**nansa N-acetylneuraminate-9-phosphate synthase in Danio rerio [Q6P0K4]**

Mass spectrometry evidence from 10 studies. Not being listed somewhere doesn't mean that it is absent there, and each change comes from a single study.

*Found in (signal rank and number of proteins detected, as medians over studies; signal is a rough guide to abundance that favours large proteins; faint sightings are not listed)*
  PAC2 cells	rank 500 of 6400 (1 study)
  endothelial cells	rank 400 of 2000 (1 study)
  liver	rank 680 of 5200 (1 study)
  sperm	rank 680 of 4700 (1 study)
  larva	rank 1000 of 6000 (1 study)
  larval trunk	rank 1100 of 5700 (1 study)
  atrium	rank 1200 of 5300 (1 study)
  ventricle	rank 1300 of 5000 (1 study)
  embryo	rank 740 of 1500 (1 study)
  testis	rank 720 of 1100 (1 study)
  eye	rank 1300 of 2700 (1 study)